**PAK2 (Non-specific serine/threonine protein kinase) in Gallus gallus**

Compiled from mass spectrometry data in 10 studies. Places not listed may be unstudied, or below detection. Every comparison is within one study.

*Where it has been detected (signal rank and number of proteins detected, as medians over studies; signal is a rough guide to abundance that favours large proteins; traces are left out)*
bursa of Fabricius (Gallus gallus with Reticuloendotheliosis virus) [#500 of 5600 (1 study)]
midbrain [#530 of 5800 (1 study)]
chondrogenic micromass culture [#730 of 5900 (1 study)]
DT40 cells [#760 of 5100 (2 studies, 500 to 1000)]
brain [#870 of 6300 (1 study)]
skeletal muscle [#660 of 1000 (1 study)]
embryonic fibroblasts [#1000 of 2300 (1 study)]
liver [#2500 of 5300 (1 study)]

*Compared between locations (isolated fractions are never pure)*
Gallus gallus embryo cells; migrasomes (collagen) vs cell body: 1.4x lower (n=3)